# bkdA1 (2-oxoisovalerate dehydrogenase, alpha subunit), Pseudomonas putida

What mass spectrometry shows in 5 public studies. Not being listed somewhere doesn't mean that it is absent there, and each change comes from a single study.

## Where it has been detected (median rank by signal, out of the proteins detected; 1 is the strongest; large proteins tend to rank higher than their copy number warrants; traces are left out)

- cultured cells — #880 of 2000 (5 studies, 610 to 1200)

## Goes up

- Pseudomonas putida KT2440 engineered strain 2595 | 24 h vs 8 h in tubes | 4.4x (n=3)
- Pseudomonas putida KT2440 engineered strain 2595 | 48 h vs 8 h in tubes | 2.6x (n=3)

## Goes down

- engineered Pseudomonas putida KT2440 strain grown in M9 minimal medium | L-malate added to D-alanine vs D-alanine alone | 1.5x (n=3)